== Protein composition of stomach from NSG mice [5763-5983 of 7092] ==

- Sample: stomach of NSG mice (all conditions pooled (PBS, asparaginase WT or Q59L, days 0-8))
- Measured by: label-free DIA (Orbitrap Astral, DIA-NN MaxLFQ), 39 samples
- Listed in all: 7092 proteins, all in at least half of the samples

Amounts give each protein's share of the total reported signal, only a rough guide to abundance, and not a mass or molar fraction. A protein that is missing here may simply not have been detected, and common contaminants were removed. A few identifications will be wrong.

5763. Cybb NADPH oxidase 2 [Q61093]  11 ppm
5764. Kcnn2 Small conductance calcium-activated potassium channel protein 2 [P58390]  11 ppm
5765. Taf9b Transcription initiation factor TFIID subunit 9B [Q6NZA9]  11 ppm
5766. Uvrag UV radiation resistance-associated protein [Q8K245]  11 ppm
5767. Eif2ak3 Eukaryotic translation initiation factor 2-alpha kinase 3 [Q9Z2B5]  11 ppm
5768. Rae1 mRNA export factor [Q8C570]  11 ppm
5769. Mmp14 Matrix metalloproteinase-14 [P53690]  11 ppm
5770. Pex1 Peroxisomal ATPase PEX1 [Q5BL07]  11 ppm
5771. Rmnd5a E3 ubiquitin-protein ligase RMND5A [Q80YQ8]  11 ppm
5772. Acp3 Prostatic acid phosphatase [Q8CE08]  11 ppm
5773. Cdh2 Cadherin-2 [P15116]  11 ppm
5774. Gch1 GTP cyclohydrolase 1 [Q05915]  11 ppm
5775. Mrs2 Magnesium transporter MRS2 homolog, mitochondrial [Q5NCE8]  11 ppm
5776. Trappc6a Trafficking protein particle complex subunit 6A [Q78XR0]  11 ppm
5777. Camkk2 Calcium/calmodulin-dependent protein kinase kinase 2 [Q8C078]  11 ppm
5778. Pcdhgc3 Protocadherin gamma-C3 [Q91XX1]  11 ppm
5779. Polr3a DNA-directed RNA polymerase subunit [B2RXC6]  11 ppm
5780. Ces2a Pyrethroid hydrolase Ces2a [Q8QZR3]  11 ppm
5781. Noa1 Nitric oxide-associated protein 1 [Q9JJG9]  11 ppm
5782. Sdsl Serine dehydratase-like [Q8R238]  11 ppm
5783. Lgals12 Galectin-12 [Q91VD1]  11 ppm
5784. Efcab14 EF-hand calcium-binding domain-containing protein 14 [Q8BGQ6]  11 ppm
5785. Antxr2 Anthrax toxin receptor 2 [Q6DFX2]  11 ppm
5786. Mlxip MLX-interacting protein [Q2VPU4]  11 ppm
5787. Q3UE31 Uncharacterized protein KIAA0930 homolog  11 ppm
5788. Rbm4 RNA-binding protein 4 [Q8C7Q4]  11 ppm
5789. Als2cl ALS2 C-terminal-like protein [Q60I26]  11 ppm
5790. Lsamp Limbic system-associated membrane protein [Q8BLK3]  11 ppm
5791. Rab19 Ras-related protein Rab-19 [P35294]  11 ppm
5792. Pip5k1a Phosphatidylinositol 4-phosphate 5-kinase type-1 alpha [P70182]  11 ppm
5793. Heatr5a HEAT repeat-containing protein 5A [Q5PRF0]  11 ppm
5794. Med23 Mediator of RNA polymerase II transcription subunit 23 [Q80YQ2]  11 ppm
5795. Lipk Lipase member K [Q8BM14]  11 ppm
5796. Hmbs Porphobilinogen deaminase [P22907]  11 ppm
5797. Grtp1 Growth hormone-regulated TBC protein 1 [Q9D3N8]  11 ppm
5798. Erlec1 Endoplasmic reticulum lectin 1 [Q8VEH8]  11 ppm
5799. Spats2 Spermatogenesis-associated serine-rich protein 2 [Q8K1N4]  11 ppm
5800. Ehbp1 EH domain-binding protein 1 [Q69ZW3]  11 ppm
5801. Vps26c Vacuolar protein sorting-associated protein 26C [O35075]  11 ppm
5802. Ints6 Integrator complex subunit 6 [Q6PCM2]  11 ppm
5803. Rcbtb2 RCC1 and BTB domain-containing protein 2 [Q99LJ7]  11 ppm
5804. Bltp1 Bridge-like lipid transfer protein family member 1 [A2AAE1]  11 ppm
5805. Lyrm9 LYR motif-containing protein 9 [Q3UN90]  11 ppm
5806. Trmt1l tRNA (guanine(27)-N(2))-dimethyltransferase [A2RSY6]  11 ppm
5807. Rpusd4 Pseudouridylate synthase RPUSD4, mitochondrial [Q9CWX4]  11 ppm
5808. Mef2d Myocyte-specific enhancer factor 2D [Q63943]  11 ppm
5809. Sipa1l1 Signal-induced proliferation-associated 1-like protein 1 [Q8C0T5]  11 ppm
5810. Camsap2 Calmodulin-regulated spectrin-associated protein 2 [Q8C1B1]  11 ppm
5811. Mid1ip1 Mid1-interacting protein 1 [Q9CQ20]  11 ppm
5812. Iqsec2 IQ motif and SEC7 domain-containing protein 2 [Q5DU25]  11 ppm
5813. Mrtfa Myocardin-related transcription factor A [Q8K4J6]  11 ppm
5814. Osbpl6 Oxysterol-binding protein-related protein 6 [Q8BXR9]  11 ppm
5815. Mbnl2 Muscleblind-like protein 2 [Q8C181]  10 ppm
5816. Dpyd Dihydropyrimidine dehydrogenase [NADP(+)] [Q8CHR6]  10 ppm
5817. Ankzf1 tRNA endonuclease ANKZF1 [Q80UU1]  10 ppm
5818. Klkb1 Plasma kallikrein [P26262]  10 ppm
5819. Ttc7b Tetratricopeptide repeat protein 7B [E9Q6P5]  10 ppm
5820. Bltp3a Bridge-like lipid transfer protein family member 3A [B2KF50]  10 ppm
5821. Pitpnm2 Membrane-associated phosphatidylinositol transfer protein 2 [Q6ZPQ6]  10 ppm
5822. Ccnyl1 Cyclin-Y-like protein 1 [D3YUJ3]  10 ppm
5823. Fyttd1 UAP56-interacting factor [Q91Z49]  10 ppm
5824. Rbfa Putative ribosome-binding factor A, mitochondrial [Q6P3B9]  10 ppm
5825. Taf4 TATA-box binding protein associated factor 4 [E9QAP7]  10 ppm
5826. Wwc2 Protein WWC2 [Q6NXJ0]  10 ppm
5827. Pold3 DNA polymerase delta subunit 3 [Q9EQ28]  10 ppm
5828. Mblac1 Metallo-beta-lactamase domain-containing protein 1 [Q8BWY4]  10 ppm
5829. Tlcd3a TLC domain-containing protein 3A [Q5ND56]  10 ppm
5830. Nrbf2 Nuclear receptor-binding factor 2 [Q8VCQ3]  10 ppm
5831. Ddx24 ATP-dependent RNA helicase DDX24 [Q9ESV0]  10 ppm
5832. Gmfg Glia maturation factor gamma [Q9ERL7]  10 ppm
5833. Supt20h Transcription factor SPT20 homolog [Q7TT00]  10 ppm
5834. Nckap1l Nck-associated protein 1-like [Q8K1X4]  10 ppm
5835. Sv2a Synaptic vesicle glycoprotein 2A [Q9JIS5]  10 ppm
5836. Bmpr2 Bone morphogenetic protein receptor type-2 [O35607]  10 ppm
5837. Nsun6 tRNA (cytosine(72)-C(5))-methyltransferase NSUN6 [Q7TS68]  10 ppm
5838. Extl3 Exostosin-like 3 [Q9WVL6]  10 ppm
5839. Exosc3 Exosome complex component RRP40 [Q7TQK4]  10 ppm
5840. Fbxw8 F-box/WD repeat-containing protein 8 [Q8BIA4]  10 ppm
5841. Ireb2 Iron-responsive element-binding protein 2 [Q811J3]  10 ppm
5842. Ptprn Receptor-type tyrosine-protein phosphatase-like N [Q60673]  10 ppm
5843. Prkcz Protein kinase C zeta type [Q02956]  10 ppm
5844. Mapre3 Microtubule-associated protein RP/EB family member 3 [Q6PER3]  10 ppm
5845. Rrm2 Ribonucleoside-diphosphate reductase subunit M2 [P11157]  10 ppm
5846. Ripor1 Rho family-interacting cell polarization regulator 1 [Q68FE6]  10 ppm
5847. Scara5 Scavenger receptor class A member 5 [Q8K299]  10 ppm
5848. Acsbg1 Long-chain-fatty-acid--CoA ligase ACSBG1 [Q99PU5]  10 ppm
5849. Etv6 Transcription factor ETV6 [P97360]  10 ppm
5850. Mcl1 Induced myeloid leukemia cell differentiation protein Mcl-1 homolog [P97287]  10 ppm
5851. Pola1 DNA polymerase alpha catalytic subunit [P33609]  10 ppm
5852. Hpse Heparanase [Q6YGZ1]  10 ppm
5853. Hace1 E3 ubiquitin-protein ligase HACE1 [Q3U0D9]  10 ppm
5854. Slc25a19 Mitochondrial thiamine pyrophosphate carrier [Q9DAM5]  10 ppm
5855. Cyp7b1 Cytochrome P450 7B1 [Q60991]  10 ppm
5856. Pus7l Pseudouridylate synthase PUS7L [Q8CE46]  10 ppm
5857. Grb10 Growth factor receptor-bound protein 10 [Q60760]  10 ppm
5858. Kdm3a Lysine-specific demethylase 3A [Q6PCM1]  10 ppm
5859. Fam174b Membrane protein FAM174B [Q8K064]  10 ppm
5860. Gpatch11 G patch domain-containing protein 11 [Q3UFS4]  10 ppm
5861. Tmem175 Endosomal/lysosomal proton channel TMEM175 [Q9CXY1]  10 ppm
5862. Tgfbr1 TGF-beta receptor type-1 [Q64729]  10 ppm
5863. Ago3 Protein argonaute-3 [Q8CJF9]  10 ppm
5864. Sos2 Son of sevenless homolog 2 [Q02384]  10 ppm
5865. Glb1l2 Beta-galactosidase-1-like protein 2 [Q3UPY5]  10 ppm
5866. Sigmar1 Sigma non-opioid intracellular receptor 1 [O55242]  10 ppm
5867. Cuedc2 CUE domain-containing protein 2 [Q9CXX9]  10 ppm
5868. Mcm3ap Germinal-center associated nuclear protein [Q9WUU9]  10 ppm
5869. Chrm2 Muscarinic acetylcholine receptor M2 [Q9ERZ4]  10 ppm
5870. Dgkq Diacylglycerol kinase theta [Q6P5E8]  10 ppm
5871. Ttc27 Tetratricopeptide repeat protein 27 [Q8CD92]  10 ppm
5872. Dimt1 Dimethyladenosine transferase [Q9D0D4]  10 ppm
5873. Apc Adenomatous polyposis coli protein [Q61315]  10 ppm
5874. Cebpz CCAAT/enhancer-binding protein zeta [P53569]  10 ppm
5875. Rilpl1 RILP-like protein 1 [Q9JJC6]  10 ppm
5876. Zfyve16 Zinc finger FYVE domain-containing protein 16 [Q80U44]  10 ppm
5877. Rnaseh2b Ribonuclease H2 subunit B [Q80ZV0]  10 ppm
5878. Pard3b Partitioning defective 3 homolog B [Q9CSB4]  10 ppm
5879. Hfe Hereditary hemochromatosis protein homolog [P70387]  10 ppm
5880. Dph1 2-(3-amino-3-carboxypropyl)histidine synthase subunit 1 [Q5NCQ5]  10 ppm
5881. Rftn1 Raftlin [Q6A0D4]  10 ppm
5882. Clcn2 Chloride channel protein 2 [Q9R0A1]  10 ppm
5883. Atl1 Atlastin-1 [Q8BH66]  10 ppm
5884. Arhgap23 Rho GTPase-activating protein 23 [Q69ZH9]  10 ppm
5885. Ccdc86 Coiled-coil domain-containing protein 86 [Q9JJ89]  10 ppm
5886. Hsd17b13 17-beta-hydroxysteroid dehydrogenase 13 [Q8VCR2]  10 ppm
5887. Galnt5 Polypeptide N-acetylgalactosaminyltransferase 5 [Q8C102]  10 ppm
5888. Ldlrap1 Low density lipoprotein receptor adapter protein 1 [Q8C142]  10 ppm
5889. Dgat2 Diacylglycerol O-acyltransferase 2 [Q9DCV3]  10 ppm
5890. Utp14a U3 small nucleolar RNA-associated protein 14 homolog A [Q640M1]  10 ppm
5891. Rab1b Ras-related protein Rab-1B [Q9D1G1]  10 ppm
5892. Nol6 Nucleolar protein 6 [Q8R5K4]  10 ppm
5893. Epg5 Ectopic P granules protein 5 homolog [Q80TA9]  10 ppm
5894. Rnaseh2a Ribonuclease H2 subunit A [Q9CWY8]  10 ppm
5895. Plod2 Procollagen-lysine,2-oxoglutarate 5-dioxygenase 2 [Q9R0B9]  10 ppm
5896. Nmnat1 Nicotinamide/nicotinic acid mononucleotide adenylyltransferase 1 [Q9EPA7]  10 ppm
5897. Bptf Bromodomain PHD finger transcription factor [A2A654]  10 ppm
5898. Bid BH3-interacting domain death agonist [P70444]  10 ppm
5899. Rbm28 RNA-binding protein 28 [Q8CGC6]  10 ppm
5900. Kiaa1671 Uncharacterized protein KIAA1671 [Q8BRV5]  10 ppm
5901. Tifa TRAF-interacting protein with FHA domain-containing protein A [Q793I8]  10 ppm
5902. Tsfm Elongation factor Ts, mitochondrial [Q9CZR8]  9.9 ppm
5903. Cdcp1 CUB domain-containing protein 1 [Q5U462]  9.9 ppm
5904. Dhx35 Probable ATP-dependent RNA helicase DHX35 [A2ACQ1]  9.9 ppm
5905. Pde2a cGMP-dependent 3',5'-cyclic phosphodiesterase [Q922S4]  9.9 ppm
5906. Slit3 Slit homolog 3 protein [Q9WVB4]  9.9 ppm
5907. Zftraf1 Zinc finger TRAF-type-containing protein 1 [P0DW87]  9.9 ppm
5908. Il36rn Interleukin-36 receptor antagonist protein [Q9QYY1]  9.9 ppm
5909. Dus2 tRNA-dihydrouridine(20) synthase [NAD(P)+]-like [Q9D7B1]  9.9 ppm
5910. Nav2 [E9Q842]  9.9 ppm
5911. Fam110c Protein FAM110C [Q8VE94]  9.9 ppm
5912. Ints12 Integrator complex subunit 12 [Q9D168]  9.9 ppm
5913. Urb2 URB2 ribosome biogenesis 2 homolog (S. cerevisiae) [E9Q7L1]  9.9 ppm
5914. Rc3h1 Roquin-1 [Q4VGL6]  9.9 ppm
5915. Zer1 Protein zer-1 homolog [Q80ZJ6]  9.9 ppm
5916. Cstf2t Cleavage stimulation factor subunit 2 tau variant [Q8C7E9]  9.9 ppm
5917. Nfatc2 Nuclear factor of activated T-cells, cytoplasmic 2 [Q60591]  9.9 ppm
5918. Cd300lg CMRF35-like molecule 9 [Q1ERP8]  9.9 ppm
5919. Serpina3m Serine protease inhibitor A3M [Q03734]  9.9 ppm
5920. Med12 Mediator of RNA polymerase II transcription subunit 12 [A2AGH6]  9.9 ppm
5921. Srbd1 S1 RNA-binding domain-containing protein 1 [Q497V5]  9.9 ppm
5922. Mob4 MOB-like protein phocein [Q6PEB6]  9.9 ppm
5923. Tdrkh Tudor and KH domain-containing protein [Q80VL1]  9.9 ppm
5924. Txnrd2 Thioredoxin reductase 2, mitochondrial [Q9JLT4]  9.9 ppm
5925. Gnptab N-acetylglucosamine-1-phosphotransferase subunits alpha/beta [Q69ZN6]  9.9 ppm
5926. Plxnd1 Plexin-D1 [Q3UH93]  9.9 ppm
5927. Tomm20 Mitochondrial import receptor subunit TOM20 homolog [Q9DCC8]  9.8 ppm
5928. Tmem168 Transmembrane protein 168 [Q91VX9]  9.8 ppm
5929. Vldlr Very low-density lipoprotein receptor [P98156]  9.8 ppm
5930. Rcbtb1 RCC1 and BTB domain-containing protein 1 [Q6NXM2]  9.8 ppm
5931. Mthfd2l Bifunctional methylenetetrahydrofolate dehydrogenase/cyclohydrolase 2, mitochondrial [D3YZG8]  9.8 ppm
5932. Nob1 RNA-binding protein NOB1 [Q8BW10]  9.8 ppm
5933. Tsen54 tRNA-splicing endonuclease subunit Sen54 [Q8C2A2]  9.8 ppm
5934. Sigirr Single Ig IL-1-related receptor [Q9JLZ8]  9.8 ppm
5935. Plek Pleckstrin [Q9JHK5]  9.8 ppm
5936. Samd4b Protein Smaug homolog 2 [Q80XS6]  9.8 ppm
5937. Ercc4 DNA repair endonuclease XPF [Q9QZD4]  9.8 ppm
5938. Wipf3 WAS/WASL-interacting protein family member 3 [P0C7L0]  9.8 ppm
5939. Rit1 GTP-binding protein Rit1 [P70426]  9.8 ppm
5940. Pigg Phosphatidylinositol glycan anchor biosynthesis, class G [D3Z3Y1]  9.8 ppm
5941. Arhgap24 Rho GTPase-activating protein 24 [Q8C4V1]  9.8 ppm
5942. Col17a1 Collagen alpha-1(XVII) chain [Q07563]  9.8 ppm
5943. Pi4k2b Phosphatidylinositol 4-kinase type 2-beta [Q8CBQ5]  9.8 ppm
5944. Spire1 Protein spire homolog 1 [Q52KF3]  9.8 ppm
5945. Snx30 Sorting nexin-30 [Q8CE50]  9.8 ppm
5946. Rnft1 E3 ubiquitin-protein ligase RNFT1 [Q9DCN7]  9.8 ppm
5947. Pdcd2 Programmed cell death protein 2 [P46718]  9.8 ppm
5948. Ybx2 Y-box-binding protein 2 [Q9Z2C8]  9.8 ppm
5949. Ctbs Di-N-acetylchitobiase [Q8R242]  9.7 ppm
5950. Tmem59 Transmembrane protein 59 [Q9QY73]  9.7 ppm
5951. Dhrsx Polyprenol dehydrogenase [Q8VBZ0]  9.7 ppm
5952. Gmeb2 Glucocorticoid modulatory element-binding protein 2 [P58929]  9.7 ppm
5953. Cd14 Monocyte differentiation antigen CD14 [P10810]  9.7 ppm
5954. Srek1 Splicing regulatory glutamine/lysine-rich protein 1 [Q8BZX4]  9.7 ppm
5955. C5ar1 C5a anaphylatoxin chemotactic receptor 1 [P30993]  9.7 ppm
5956. Dgkd Diacylglycerol kinase delta [E9PUQ8]  9.7 ppm
5957. Fbxo38 F-box only protein 38 [Q8BMI0]  9.7 ppm
5958. Tbc1d2 TBC1 domain family member 2A [B1AVH7]  9.7 ppm
5959. Ccdc9b Coiled-coil domain-containing protein 9B [A3KGF9]  9.7 ppm
5960. AI182371 Expressed sequence AI182371 [A2AS37]  9.7 ppm
5961. Szrd1 SUZ RNA-binding domain-containing [Q6NXN1]  9.7 ppm
5962. Aif1l Allograft inflammatory factor 1-like [Q9EQX4]  9.7 ppm
5963. Psd PH and SEC7 domain-containing protein 1 [Q5DTT2]  9.7 ppm
5964. Dstyk Dual serine/threonine and tyrosine protein kinase [Q6XUX1]  9.7 ppm
5965. Tcea3 Transcription elongation factor A protein 3 [P23881]  9.7 ppm
5966. Slc37a4 Solute carrier family 37 (Glucose-6-phosphate transporter), member 4 [Q9D1F9]  9.7 ppm
5967. Gdpgp1 GDP-D-glucose phosphorylase 1 [Q3TLS3]  9.7 ppm
5968. Pex6 Peroxisomal ATPase PEX6 [Q99LC9]  9.7 ppm
5969. Vps41 Vacuolar protein sorting-associated protein 41 homolog [Q5KU39]  9.7 ppm
5970. Hck Tyrosine-protein kinase HCK [P08103]  9.6 ppm
5971. Scarb1 Scavenger receptor class B member 1 [Q61009]  9.6 ppm
5972. Mief1 Mitochondrial dynamics protein MID51 [Q8BGV8]  9.6 ppm
5973. Ca7 Carbonic anhydrase 7 [Q9ERQ8]  9.6 ppm
5974. Sdhaf1 Succinate dehydrogenase assembly factor 1, mitochondrial [Q3U276]  9.6 ppm
5975. Zranb2 Zinc finger Ran-binding domain-containing protein 2 [Q9R020]  9.6 ppm
5976. Rnf113a2 Ring finger protein 113A2 [Q14B01]  9.6 ppm
5977. Taf6 Transcription initiation factor TFIID subunit 6 [Q62311]  9.6 ppm
5978. Ugt2a3 UDP-glucuronosyltransferase 2A3 [Q8BWQ1]  9.6 ppm
5979. B4gat1 Beta-1,4-glucuronyltransferase 1 [Q8BWP8]  9.6 ppm
5980. Med16 Mediator of RNA polymerase II transcription subunit 16 [Q6PGF3]  9.6 ppm
5981. Rnf141 RING finger protein 141 [Q99MB7]  9.6 ppm
5982. N4bp1 NEDD4-binding protein 1 [Q6A037]  9.6 ppm
5983. Ift140 Intraflagellar transport protein 140 homolog [E9PY46]  9.6 ppm